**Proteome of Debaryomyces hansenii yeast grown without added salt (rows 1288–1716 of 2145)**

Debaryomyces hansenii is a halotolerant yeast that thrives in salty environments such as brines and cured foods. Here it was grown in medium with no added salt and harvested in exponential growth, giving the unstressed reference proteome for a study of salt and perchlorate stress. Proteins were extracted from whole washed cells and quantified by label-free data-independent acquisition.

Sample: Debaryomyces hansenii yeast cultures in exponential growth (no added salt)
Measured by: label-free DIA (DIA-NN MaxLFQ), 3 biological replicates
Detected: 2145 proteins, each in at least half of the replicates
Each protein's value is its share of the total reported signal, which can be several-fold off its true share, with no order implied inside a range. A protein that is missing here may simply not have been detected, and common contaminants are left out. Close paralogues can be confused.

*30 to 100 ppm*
BFR2 – Protein BFR2 [Q6BXX1]
BNA1 – 3-hydroxyanthranilate 3,4-dioxygenase [B5RUY6]
BNA4 – Kynurenine 3-monooxygenase [Q6BV21]
CAF17 – Iron-sulfur cluster assembly factor IBA57 homolog, mitochondrial [Q6BPW7]
CAP1 – F-actin-capping protein subunit alpha [Q6BNP4]
CBK1 – Serine/threonine-protein kinase CBK1 [Q6BLJ9]
CEG1 – mRNA-capping enzyme subunit alpha [Q6BT58]
CMC4 – Cx9C motif-containing protein 4, mitochondrial [B5RTE0]
COQ7 – 5-demethoxyubiquinone hydroxylase, mitochondrial [Q6BPA8]
CPA1 – Carbamoyl phosphate synthase arginine-specific small chain [Q6BJG4]
DEHA2A00880g – U3 small nucleolar ribonucleoprotein protein MPP10 [Q6BZJ3]
DEHA2A01848g – DEHA2A01848p [Q6BZF1]
DEHA2A02464g – Protein-lysine N-methyltransferase [Q6BZC3]
DEHA2A03476g – DEHA2A03476p [B5RSQ3]
DEHA2A04576g – DEHA2A04576p [Q6BZ48]
DEHA2A04620g – DEHA2A04620p [Q6BZ47]
DEHA2A04818g – DEHA2A04818p [Q6BZ38]
DEHA2A05676g – DEHA2A05676p [Q6BZ00]
DEHA2A07106g – Transcription initiation factor IIF subunit beta [Q6BYT5]
DEHA2A07216g – DEHA2A07216p [B5RSS0]
DEHA2A07282g – DEHA2A07282p [Q6BYS6]
DEHA2A07524g – Aminoacyl-tRNA hydrolase [Q6BYR5]
DEHA2A07568g – DEHA2A07568p [B5RSS3]
DEHA2A07634g – DEHA2A07634p [Q6BYR0]
DEHA2A07656g – Protein transport protein Sec61 subunit beta [Q6BYQ9]
DEHA2A08624g – DEHA2A08624p [B5RST1]
DEHA2A09020g – DEHA2A09020p [Q6BYJ7]
DEHA2A09438g – DEHA2A09438p [Q6BYH9]
DEHA2A09592g – SEC14 homolog 3 [Q6BYH1]
DEHA2A09636g – DEHA2A09636p [Q6BYG9]
DEHA2A09966g – DEHA2A09966p [Q6BYF5]
DEHA2A10032g – Ubiquitin carboxyl-terminal hydrolase [Q6BYF2]
DEHA2A10934g – carnosine N-methyltransferase [Q6BYB1]
DEHA2A11242g – DEHA2A11242p [Q6BY98]
DEHA2A11286g – DEHA2A11286p [Q6BY96]
DEHA2A11308g – DEHA2A11308p [Q6BY95]
DEHA2A11440g – DEHA2A11440p [B5RSU8]
DEHA2A11462g – DEHA2A11462p [Q6BY88]
DEHA2A11704g – Small ribosomal subunit protein uS13m [Q6BY78]
DEHA2A11946g – DEHA2A11946p [Q6BY70]
DEHA2A12672g – Protein DOM34 homolog [Q6BY39]
DEHA2A12826g – Sulfhydryl oxidase [Q6BY33]
DEHA2A13090g – DEHA2A13090p [Q6BY21]
DEHA2A13508g – DEHA2A13508p [Q6BY03]
DEHA2A13684g – DEHA2A13684p [Q6BXZ5]
DEHA2A13882g – Alpha-glucosidase [Q6BXY6]
DEHA2A13948g – DEHA2A13948p [Q6BXY3]
DEHA2B01540g – DEHA2B01540p [Q6BXN6]
DEHA2B02684g – Large ribosomal subunit protein uL3m [W0TYQ7]
DEHA2B03674g – Sm protein B [B5RT40]
DEHA2B03938g – Aminopeptidase [Q6BXD5]
DEHA2B04004g – cysteine synthase [B5RT41]
DEHA2B04202g – DEHA2B04202p [Q6BXC5]
DEHA2B05390g – Biotin synthase [Q6BX74]
DEHA2B07612g – Allantoicase [Q6BWX9]
DEHA2B07964g – DEHA2B07964p [Q6BWW7]
DEHA2B08184g – Endonuclease [Q6BWV7]
DEHA2B09306g – DEHA2B09306p [Q6BWR4]
DEHA2B10010g – DEHA2B10010p [Q6BWN2]
DEHA2B11286g – AP-1 complex subunit gamma [Q6BWH7]
DEHA2B11352g – DEHA2B11352p [Q6BWH4]
DEHA2B11946g – DEHA2B11946p [Q6BWE6]
DEHA2B12386g – cAMP-dependent protein kinase [Q6BWC6]
DEHA2B13508g – DEHA2B13508p [Q6BW86]
DEHA2B13750g – DEHA2B13750p [Q6BW75]
DEHA2B14322g – ADP-ribosylation factor [Q6BW52]
DEHA2B14388g – Rho GDP-dissociation inhibitor [Q6BW48]
DEHA2B14718g – Alkaline phosphatase [Q6BW32]
DEHA2B14960g – Leucine aminopeptidase 2 [Q6BW21]
DEHA2B15114g – DEHA2B15114p [Q6BW14]
DEHA2B15136g – Structural maintenance of chromosomes protein [B5RSW3]
DEHA2B15510g – DEHA2B15510p [Q6BVZ5]
DEHA2B15686g – CDP-diacylglycerol--serine O-phosphatidyltransferase [B5RSW5]
DEHA2B15708g – DEHA2B15708p [Q6BVY6]
DEHA2C01078g – Acyl-coenzyme A oxidase [Q6BVP3]
DEHA2C01100g – DEHA2C01100p [Q6BVP2]
DEHA2C02288g – NAD(P)H-hydrate epimerase [Q6BVI9]
DEHA2C02420g – Trafficking protein particle complex subunit [Q6BVI4]
DEHA2C03476g – DEHA2C03476p [Q6BVD5]
DEHA2C03674g – DEHA2C03674p [Q6BVC8]
DEHA2C04180g – tRNA 4-demethylwyosine synthase (AdoMet-dependent) [Q6BVA3]
DEHA2C06666g – Casein kinase II subunit alpha [Q6BUZ4]
DEHA2C06974g – Xylulose kinase [Q6BUY4]
DEHA2C07040g – DEHA2C07040p [Q6BUY1]
DEHA2C07260g – uS12 prolyl 3,4-dihydroxylase [Q6BUX1]
DEHA2C07502g – DEHA2C07502p [Q6BUW2]
DEHA2C08294g – DEHA2C08294p [W0TYR6]
DEHA2C08954g – Ribosome assembly protein 4 [Q6BUQ3]
DEHA2C13112g – Carboxypeptidase [Q6BU73]
DEHA2C13244g – COX assembly mitochondrial protein [Q6BU65]
DEHA2C13838g – DEHA2C13838p [Q6BU39]
DEHA2C14234g – DEHA2C14234p [Q6BU19]
DEHA2C14300g – DEHA2C14300p [B5RTB7]
DEHA2C14388g – DEHA2C14388p [Q6BU11]
DEHA2C14674g – Enhancer of mRNA-decapping protein 3 [B5RTB9]
DEHA2C15334g – DEHA2C15334p [Q6BTW8]
DEHA2C15994g – Replication factor C subunit 1 [Q6BTT7]
DEHA2C16324g – 4-aminobutyrate aminotransferase [Q6BTS2]
DEHA2C16698g – DNA repair protein RAD51 homolog [Q6BTQ5]
DEHA2C16786g – U three protein 23 [Q6BTQ1]
DEHA2D02398g – DEHA2D02398p [Q6BT98]
DEHA2D02464g – DEHA2D02464p [Q6BT95]
DEHA2D02552g – FPP:FPP farnesyltransferase [Q6BT91]
DEHA2D03762g – non-specific serine/threonine protein kinase [B5RTQ9]
DEHA2D04576g – DEHA2D04576p [Q6BT05]
DEHA2D05698g – DEHA2D05698p [Q6BSV6]
DEHA2D06204g – Nucleolar complex-associated protein 3 [Q6BSU2]
DEHA2D07348g – Phospholipid-transporting ATPase [Q6BSP0]
DEHA2D07876g – DEHA2D07876p [Q6BSL8]
DEHA2D08206g – Threonyl-tRNA synthetase [Q6BSK3]
DEHA2D09350g – cystathionine gamma-synthase [Q6BSE9]
DEHA2D13134g – Serine/threonine-protein phosphatase [Q6BRX5]
DEHA2D13244g – DEHA2D13244p [Q6BRX0]
DEHA2D13310g – DEHA2D13310p [Q6BRW7]
DEHA2D13332g – Phospholipid-transporting ATPase [Q6BRW6]
DEHA2D14080g – DEHA2D14080p [Q6BRT0]
DEHA2D14718g – DEHA2D14718p [Q6BRQ0]
DEHA2D16346g – DEHA2D16346p [Q6BRH4]
DEHA2D17688g – DEHA2D17688p [Q6BRB5]
DEHA2D17754g – DEHA2D17754p [B5RTK3]
DEHA2E01430g – DEHA2E01430p [Q6BQY1]
DEHA2E01518g – DEHA2E01518p [Q6BQX6]
DEHA2E01936g – DEHA2E01936p [B5RTS8]
DEHA2E02640g – Amine oxidase [Q6BQS6]
DEHA2E02904g – DEHA2E02904p [Q6BQR5]
DEHA2E03982g – 1-phosphatidylinositol 4-kinase [B5RTU5]
DEHA2E04664g – DEHA2E04664p [Q6BQJ8]
DEHA2E05060g – DEHA2E05060p [Q6BQI0]
DEHA2E05918g – DEHA2E05918p [Q6BQE0]
DEHA2E06050g – Serine/threonine-protein phosphatase [Q6BQD4]
DEHA2E07898g – DEHA2E07898p [Q6BQ67]
DEHA2E08536g – DEHA2E08536p [Q6BQ42]
DEHA2E08756g – DEHA2E08756p [Q6BQ32]
DEHA2E10296g – DEHA2E10296p [Q6BPW8]
DEHA2E11286g – Poly(A) polymerase [Q6BPS1]
DEHA2E11506g – DEHA2E11506p [Q6BPR1]
DEHA2E12056g – Cytochrome c heme lyase [Q6BPN9]
DEHA2E12078g – Mitochondrial group I intron splicing factor CCM1 [Q6BPN8]
DEHA2E12144g – tRNA pseudouridine(55) synthase [Q6BPN6]
DEHA2E12430g – DEHA2E12430p [B5RTZ7]
DEHA2E12892g – Glucose-6-phosphate 1-epimerase [Q6BPK4]
DEHA2E13376g – DEHA2E13376p [Q6BPI4]
DEHA2E14080g – Non-specific serine/threonine protein kinase [Q6BPF2]
DEHA2E14762g – Transcription initiation factor IIB [Q6BPC4]
DEHA2E14916g – DEHA2E14916p [Q6BPB7]
DEHA2E15576g – CCA tRNA nucleotidyltransferase, mitochondrial [Q6BP89]
DEHA2E15950g – DEHA2E15950p [Q6BP74]
DEHA2E16522g – DEHA2E16522p [Q6BP50]
DEHA2E16764g – DNA helicase [Q6BP39]
DEHA2E16984g – DEHA2E16984p [B5RU32]
DEHA2E18810g – DEHA2E18810p [Q6BNV2]
DEHA2E20284g – DEHA2E20284p [Q6BNN5]
DEHA2E20526g – Protein phosphatase [Q6BNM6]
DEHA2E20900g – AMP deaminase [Q6BNK9]
DEHA2E21032g – Nucleoporin NSP1 [Q6BNK2]
DEHA2E21340g – RNA helicase [B5RU49]
DEHA2E21670g – DEHA2E21670p [Q6BNH5]
DEHA2E23760g – DEHA2E23760p [Q6BN87]
DEHA2F00880g – DEHA2F00880p [Q6BN21]
DEHA2F01782g – Serine/threonine-protein phosphatase 2A 56 kDa regulatory subunit [B5RU79]
DEHA2F02112g – DNA helicase [Q6BMW4]
DEHA2F02706g – Precorrin-2 dehydrogenase [Q6BMT6]
DEHA2F02750g – Phospholipid-transporting ATPase [B5RU83]
DEHA2F03036g – DEHA2F03036p [Q6BMS3]
DEHA2F03322g – GTPase-activating protein GYP5 [B5RU86]
DEHA2F03608g – DEHA2F03608p [Q6BMP8]
DEHA2F04004g – General negative regulator of transcription subunit [Q6BMN1]
DEHA2F04070g – DEHA2F04070p [Q6BMM8]
DEHA2F05126g – Dolichyl-phosphate-mannose--protein mannosyltransferase [Q6BMI7]
DEHA2F05698g – DEHA2F05698p [Q6BMG2]
DEHA2F08866g – DEHA2F08866p [B5RUC9]
DEHA2F09988g – DNA topoisomerase I [Q6BLX2]
DEHA2F11330g – Transcription initiation factor IIE subunit alpha [Q6BLR4]
DEHA2F12914g – Nuclear cap-binding protein complex subunit 1 [Q6BLJ6]
DEHA2F12936g – DEHA2F12936p [Q6BLJ5]
DEHA2F13684g – FXNA-related family protease 1 [Q6BLG3]
DEHA2F14432g – DEHA2F14432p [Q6BLD3]
DEHA2F15246g – DEHA2F15246p [Q6BL98]
DEHA2F15378g – DEHA2F15378p [Q6BL92]
DEHA2F15774g – DEHA2F15774p [Q6BL76]
DEHA2F16390g – DEHA2F16390p [Q6BL50]
DEHA2F16742g – AP complex subunit sigma [Q6BL33]
DEHA2F17622g – AP complex subunit beta [Q6BKZ5]
DEHA2F18766g – DnaJ homolog 1, mitochondrial [Q6BKW0]
DEHA2F20328g – DEHA2F20328p [Q6BKP1]
DEHA2F20592g – DEHA2F20592p [B5RUK3]
DEHA2F20702g – DEHA2F20702p [Q6BKM3]
DEHA2F22066g – DEHA2F22066p [Q6BKG9]
DEHA2F22330g – Large ribosomal subunit protein uL4m [Q6BKF7]
DEHA2F22594g – DEHA2F22594p [Q6BKE6]
DEHA2F23562g – DEHA2F23562p [Q6BKA4]
DEHA2F23848g – DEHA2F23848p [Q6BK92]
DEHA2F23892g – DEHA2F23892p [Q6BK90]
DEHA2F24266g – DEHA2F24266p [Q6BK75]
DEHA2F25718g – DEHA2F25718p [Q6BK14]
DEHA2F25740g – DEHA2F25740p [B5RUN9]
DEHA2F25806g – DNA polymerase alpha subunit B [Q6BK10]
DEHA2F25960g – DEHA2F25960p [Q6BK03]
DEHA2F26268g – DEHA2F26268p [B5RUP0]
DEHA2F26444g – Gamma-ECS [Q6BJY3]
DEHA2F26510g – DEHA2F26510p [Q6BJX9]
DEHA2G00814g – DEHA2G00814p [Q6BJQ2]
DEHA2G00902g – Inactive metallocarboxypeptidase ECM14 [Q6BJP8]
DEHA2G01892g – Lon protease homolog 2, peroxisomal [Q6BJJ8]
DEHA2G02310g – DEHA2G02310p [Q6BJH8]
DEHA2G02486g – Transcription initiation factor IIA subunit 2 [Q6BJG9]
DEHA2G02640g – DEHA2G02640p [Q6BJG3]
DEHA2G04884g – DEHA2G04884p [Q6BJ63]
DEHA2G06248g – SAGA complex subunit Spt7 [Q6BJ02]
DEHA2G06776g – V-type proton ATPase subunit a [Q6BIX9]
DEHA2G08206g – Casein kinase II subunit beta [Q6BIR6]
DEHA2G08492g – DEHA2G08492p [Q6BIQ5]
DEHA2G08844g – Ubiquitin carboxyl-terminal hydrolase [Q6BIP0]
DEHA2G09416g – DEHA2G09416p [B5RV57]
DEHA2G12892g – DEHA2G12892p [Q6BI73]
DEHA2G13222g – GPN-loop GTPase 3 [Q6BI59]
DEHA2G13970g – non-specific serine/threonine protein kinase [Q6BI24]
DEHA2G14102g – AP complex subunit sigma [Q6BI18]
DEHA2G14432g – DEHA2G14432p [Q6BI06]
DEHA2G15026g – DEHA2G15026p [Q6BHX7]
DEHA2G15048g – Serine/threonine-protein kinase RIO1 [Q6BHX6]
DEHA2G15158g – DEHA2G15158p [Q6BHX1]
DEHA2G16786g – DEHA2G16786p [B5RUU2]
DEHA2G17248g – Ribosomal RNA-processing protein 4 [Q6BHN2]
DEHA2G17644g – DEHA2G17644p [Q6BHL6]
DEHA2G17666g – DEHA2G17666p [Q6BHL5]
DEHA2G18194g – Ribosomal RNA-processing protein 41 [Q6BHJ0]
DEHA2G18282g – Transcription initiation factor IIF subunit alpha [Q6BHI6]
DEHA2G18414g – Prephenate dehydrogenase [Q6BHI0]
DEHA2G18436g – DEHA2G18436p [Q6BHH9]
DEHA2G18920g – Transcription initiation factor IIA large subunit [Q6BHF9]
DEHA2G19096g – dynamin GTPase [Q6BHF1]
DEHA2G19668g – Phospholipid scramblase [Q6BHC3]
DEHA2G21626g – DEHA2G21626p [Q6BH38]
DEHA2G22308g – DNA polymerase [B5RUX6]
DEHA2G23188g – DEHA2G23188p [B5RUZ5]
DPH1 – 2-(3-amino-3-carboxypropyl)histidine synthase subunit 1 [Q6BPU5]
DRE2 – Fe-S cluster assembly protein DRE2 [Q6BQ02]
EFG1 – rRNA-processing protein EFG1 [Q6BH91]
END3 – Actin cytoskeleton-regulatory complex protein END3 [Q6BY77]
ETR1 – Enoyl-[acyl-carrier-protein] reductase 1, mitochondrial [Q6BLV6]
FAL1 – ATP-dependent RNA helicase FAL1 [Q6BT27]
GON7 – EKC/KEOPS complex subunit GON7 [Q6BVJ8]
GYP7 – GTPase-activating protein GYP7 [Q6BU76]
HSE1 – Class E vacuolar protein-sorting machinery protein HSE1 [Q6BNP6]
HUB1 – Ubiquitin-like modifier HUB1 [Q6BUP7]
IMP4 – U3 small nucleolar ribonucleoprotein protein IMP4 [Q6BYD9]
INO80 – Chromatin-remodeling ATPase INO80 [Q6BGY8]
IPI3 – Pre-rRNA-processing protein IPI3 [Q6BMP5]
MCD4 – GPI ethanolamine phosphate transferase 1 [Q6BWE3]
MCM7 – DNA replication licensing factor MCM7 [Q6BWN6]
MRPL4 – Large ribosomal subunit protein uL29m [Q6BQK3]
MZM1 – Mitochondrial zinc maintenance protein 1, mitochondrial [Q6BQH4]
OCT1 – Mitochondrial intermediate peptidase [Q6BJ61]
PNO1 – Pre-rRNA-processing protein PNO1 [Q6BJ75]
RAT1 – 5'-3' exoribonuclease 2 [Q6BNU7]
RBK1 – Ribokinase [Q6BII6]
RMT2 – Protein arginine N-methyltransferase 2 [Q6BNS9]
ROK1 – ATP-dependent RNA helicase ROK1 [Q6BP45]
RTT106 – Histone chaperone RTT106 [Q6BYP2]
SEC11 – Signal peptidase complex catalytic subunit SEC11 [Q6BP15]
SEC65 – Signal recognition particle SEC65 subunit [Q6BM93]
SHE3 – SWI5-dependent HO expression protein 3 [Q6BPL8]
SIL1 – Nucleotide exchange factor SIL1 [Q6BTV5]
TIM22 – Mitochondrial import inner membrane translocase subunit TIM22 [Q6BT35]
UTP25 – U3 small nucleolar RNA-associated protein 25 [Q6BYC4]
YSH1 – Endoribonuclease YSH1 [Q6BMW3]

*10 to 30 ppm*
ATP23 – Mitochondrial inner membrane protease ATP23 [Q6BK77]
BNA5 – Kynureninase [Q6BI19]
BUR1 – Serine/threonine-protein kinase BUR1 [Q6BV06]
CCR4 – CCR4-Not complex 3'-5'-exoribonuclease subunit Ccr4 [Q6BMM5]
CFD1 – Cytosolic Fe-S cluster assembly factor CFD1 [Q6BWQ9]
CFT1 – Protein CFT1 [Q6BHK3]
COQ4 – Ubiquinone biosynthesis protein COQ4, mitochondrial [Q6BHU2]
COX1/aI3 – Cytochrome c oxidase subunit 1 [A9RAH5]
CUE1 – Coupling of ubiquitin conjugation to ER degradation protein 1 [Q6BKU8]
CYM1 – Presequence protease, mitochondrial [Q6BTC0]
DBP6 – ATP-dependent RNA helicase DBP6 [Q6BPT8]
DBP7 – ATP-dependent RNA helicase DBP7 [Q6BKH3]
DEHA2A01342g – General negative regulator of transcription subunit [Q6BZH2]
DEHA2A01540g – Glutamine-dependent NAD(+) synthetase [Q6BZG4]
DEHA2A01870g – Mannan endo-1,6-alpha-mannosidase [Q6BZF0]
DEHA2A01914g – DEHA2A01914p [Q6BZE8]
DEHA2A03696g – DEHA2A03696p [Q6BZ66]
DEHA2A05566g – Phosphoinositide 5-phosphatase [B5RSQ8]
DEHA2A05874g – DEHA2A05874p [Q6BYZ1]
DEHA2A06512g – DEHA2A06512p [Q6BYW3]
DEHA2A08602g – DNA ligase [Q6BYL7]
DEHA2A08910g – DEHA2A08910p [Q6BYK2]
DEHA2A09086g – Calcium-transporting ATPase 2 [B5RST4]
DEHA2A09196g – MMS19 nucleotide excision repair protein [Q6BYJ0]
DEHA2A09658g – DEHA2A09658p [Q6BYG8]
DEHA2A10824g – Mitochondrial thiamine pyrophosphate carrier 1 [Q6BYB6]
DEHA2A11374g – fructose-2,6-bisphosphate 2-phosphatase [Q6BY92]
DEHA2A11924g – DEHA2A11924p [Q6BY71]
DEHA2A12056g – DEHA2A12056p [Q6BY65]
DEHA2A12144g – D-arabinitol 2-dehydrogenase [ribulose-forming] [Q6BY61]
DEHA2A13750g – DEHA2A13750p [Q6BXZ2]
DEHA2B00968g – DEHA2B00968p [Q6BXQ9]
DEHA2B02024g – Tafazzin family protein [Q6BXL4]
DEHA2B02090g – DEHA2B02090p [Q6BXL1]
DEHA2B02552g – DEHA2B02552p [Q6BXJ0]
DEHA2B03344g – DEHA2B03344p [Q6BXF9]
DEHA2B03740g – DNA primase large subunit [Q6BXE4]
DEHA2B04950g – Protein CASP [Q6BX92]
DEHA2B07172g – DEHA2B07172p [Q6BWZ9]
DEHA2B07788g – DEHA2B07788p [B5RSY1]
DEHA2B08228g – DEHA2B08228p [Q6BWV5]
DEHA2B08888g – DEHA2B08888p [Q6BWS7]
DEHA2B14102g – DEHA2B14102p [Q6BW61]
DEHA2C02464g – DEHA2C02464p [Q6BVI2]
DEHA2C02882g – DEHA2C02882p [Q6BVG4]
DEHA2C03432g – HBS1-like protein [Q6BVD7]
DEHA2C03652g – Selenoprotein O [Q6BVC9]
DEHA2C10494g – DEHA2C10494p [Q6BUI0]
DEHA2C11418g – DEHA2C11418p [Q6BUE8]
DEHA2C11704g – Nicotinamide-nucleotide adenylyltransferase [Q6BUD5]
DEHA2C12408g – DEHA2C12408p [Q6BUA5]
DEHA2C12936g – Ubiquitinyl hydrolase 1 [Q6BU81]
DEHA2C13310g – DEHA2C13310p [Q6BU62]
DEHA2C14542g – DEHA2C14542p [Q6BU04]
DEHA2C15620g – Glutathione synthetase [Q6BTV7]
DEHA2C16962g – DEHA2C16962p [Q6BTP3]
DEHA2D00880g – D-lactate dehydratase [Q6BTG1]
DEHA2D02574g – GTP-binding protein [Q6BT90]
DEHA2D03124g – DEHA2D03124p [Q6BT67]
DEHA2D03916g – Chitin synthase [Q6BT33]
DEHA2D04070g – DEHA2D04070p [Q6BT26]
DEHA2D04268g – DEHA2D04268p [Q6BT18]
DEHA2D04598g – Deoxycytidylate deaminase [Q6BT04]
DEHA2D05060g – DEHA2D05060p [Q6BSY4]
DEHA2D05786g – DEHA2D05786p [B5RTR6]
DEHA2D06424g – RING-type E3 ubiquitin transferase [Q6BST3]
DEHA2D07304g – Cleavage and polyadenylation specificity factor subunit 2 [B5RTE7]
DEHA2D07678g – DEHA2D07678p [Q6BSM6]
DEHA2D09218g – alpha-1,2-Mannosidase [Q6BSF5]
DEHA2D09922g – DEHA2D09922p [Q6BSC3]
DEHA2D11660g – DEHA2D11660p [Q6BS46]
DEHA2D15972g – DEHA2D15972p [Q6BRJ2]
DEHA2D16192g – sphinganine-1-phosphate aldolase [Q6BRI1]
DEHA2D18216g – NADPH:adrenodoxin oxidoreductase, mitochondrial [B5RTL5]
DEHA2D18612g – Phenylalanyl-tRNA synthetase [B5RTM5]
DEHA2E01738g – DNA topoisomerase 2 [Q6BQW4]
DEHA2E01804g – DEHA2E01804p [Q6BQW1]
DEHA2E06160g – DEHA2E06160p [Q6BQC9]
DEHA2E07040g – DEHA2E07040p [Q6BQA4]
DEHA2E08822g – DEHA2E08822p [Q6BQ29]
DEHA2E08998g – DEHA2E08998p [Q6BQ21]
DEHA2E09174g – DNA helicase [Q6BQ13]
DEHA2E11792g – Endoplasmic reticulum-Golgi intermediate compartment protein [Q6BPP9]
DEHA2E11814g – DEHA2E11814p [Q6BPP8]
DEHA2E16434g – DEHA2E16434p [Q6BP54]
DEHA2E16610g – DEHA2E16610p [Q6BP46]
DEHA2E18480g – E3 ubiquitin-protein ligase listerin [Q6BNW5]
DEHA2E20416g – DEHA2E20416p [B5RU47]
DEHA2E20790g – DEHA2E20790p [Q6BNL4]
DEHA2E21780g – DEHA2E21780p [Q6BNH2]
DEHA2E21802g – DEHA2E21802p [Q6BNH1]
DEHA2F01188g – DEHA2F01188p [Q6BN06]
DEHA2F02684g – Rab proteins geranylgeranyltransferase component A [Q6BMT7]
DEHA2F02860g – DEHA2F02860p [Q6BMT1]
DEHA2F03806g – Glycine cleavage system P protein [Q6BMN9]
DEHA2F04664g – TBP-associated factor 12 [B5RU96]
DEHA2F06556g – DNA-directed RNA polymerase subunit [Q6BMC8]
DEHA2F06886g – DEHA2F06886p [Q6BMB2]
DEHA2F08294g – DEHA2F08294p [Q6BM50]
DEHA2F08470g – TATA-binding protein-associated factor mot1 [B5RUC6]
DEHA2F11198g – Nucleoporin NUP188 [Q6BLR9]
DEHA2F11440g – DNA polymerase [Q6BLQ9]
DEHA2F11660g – Nuclear pore complex protein Nup85 [Q6BLQ1]
DEHA2F13244g – DEHA2F13244p [B5RUG0]
DEHA2F13420g – DEHA2F13420p [Q6BLH4]
DEHA2F13464g – Calcium-transporting ATPase [Q6BLH2]
DEHA2F15664g – DEHA2F15664p [B5RUH4]
DEHA2F15994g – DEHA2F15994p [Q6BL67]
DEHA2F17534g – DEHA2F17534p [Q6BKZ7]
DEHA2F18018g – protein disulfide-isomerase [Q6BKX9]
DEHA2F19074g – DEHA2F19074p [Q6BKU7]
DEHA2F20086g – DEHA2F20086p [Q6BKQ2]
DEHA2F21758g – Peroxin-1 [Q6BKI3]
DEHA2F21934g – eIF-2B GDP-GTP exchange factor subunit alpha [Q6BKH5]
DEHA2F22572g – non-specific serine/threonine protein kinase [Q6BKE7]
DEHA2F23430g – DEHA2F23430p [Q6BKB0]
DEHA2F23452g – Serine/threonine-protein kinase TOR [B5RUM4]
DEHA2F23980g – DEHA2F23980p [B5RUM7]
DEHA2F25586g – AP-2 complex subunit alpha [Q6BK19]
DEHA2F25762g – Pyridoxal phosphate homeostasis protein [Q6BK12]
DEHA2G01254g – Methylenetetrahydrofolate reductase [B5RV11]
DEHA2G04092g – DEHA2G04092p [Q6BJ97]
DEHA2G04598g – DEHA2G04598p [Q6BJ76]
DEHA2G04752g – DEHA2G04752p [B5RV32]
DEHA2G05258g – DEHA2G05258p [Q6BJ46]
DEHA2G07370g – DEHA2G07370p [Q6BIV3]
DEHA2G07656g – DEHA2G07656p [Q6BIU1]
DEHA2G08558g – DEHA2G08558p [Q6BIQ2]
DEHA2G08690g – DEHA2G08690p [Q6BIP6]
DEHA2G08712g – RNA helicase [B5RV52]
DEHA2G08954g – DEHA2G08954p [Q6BIN5]
DEHA2G10406g – Actin-related protein 8 [Q6BIH3]
DEHA2G11066g – DEHA2G11066p [Q6BIE7]
DEHA2G11088g – CDP-diacylglycerol--glycerol-3-phosphate 3-phosphatidyltransferase [Q6BIE6]
DEHA2G11110g – Obg-like ATPase homolog [Q6BIE5]
DEHA2G14410g – DEHA2G14410p [Q6BI07]
DEHA2G14718g – DEHA2G14718p [B5RUT2]
DEHA2G15620g – Ribosomal RNA-processing protein 43 [Q6BHU9]
DEHA2G15950g – DEHA2G15950p [Q6BHT5]
DEHA2G16214g – mitochondrial processing peptidase [Q6BHS1]
DEHA2G16610g – DEHA2G16610p [Q6BHQ8]
DEHA2G17798g – Alpha-mannosidase [Q6BHK8]
DEHA2G18260g – Mitochondrial thiamine pyrophosphate carrier 1 [Q6BHI7]
DEHA2G19646g – Mitochondrial thiamine pyrophosphate carrier 1 [Q6BHC4]
DEHA2G20196g – Signal recognition particle receptor subunit alpha homolog [Q6BHA1]
DEHA2G20680g – DEHA2G20680p [Q6BH80]
DEHA2G20702g – DEHA2G20702p [Q6BH79]
DEHA2G24002g – Golgi SNAP receptor complex member 1 [Q6BGT8]
FEN1 – Flap endonuclease 1 [Q6BLF4]
NMD4 – Nonsense-mediated decay protein 4 [Q6BJE2]
NMT1 – Glycylpeptide N-tetradecanoyltransferase [Q6BJF4]
NPL4 – Nuclear protein localization protein 4 [Q6BRJ9]
PAN2 – PAN2-PAN3 deadenylation complex catalytic subunit PAN2 [Q6BZ78]
PFS2 – Polyadenylation factor subunit 2 [Q6BVZ3]
PSD1 – Phosphatidylserine decarboxylase proenzyme 1, mitochondrial [Q6BSG9]
RAI1 – Decapping nuclease RAI1 [Q6BLU6]
RGR1 – Mediator of RNA polymerase II transcription subunit 14 [Q6BPK1]
RSE1 – Pre-mRNA-splicing factor RSE1 [Q6BYK1]
SEC16 – COPII coat assembly protein SEC16 [Q6BXI1]
SET2 – Histone-lysine N-methyltransferase, H3 lysine-36 specific [Q6BM04]
SNF7 – Vacuolar-sorting protein SNF7 [Q6BSH2]
SQS1 – Protein SQS1 [Q6BYP9]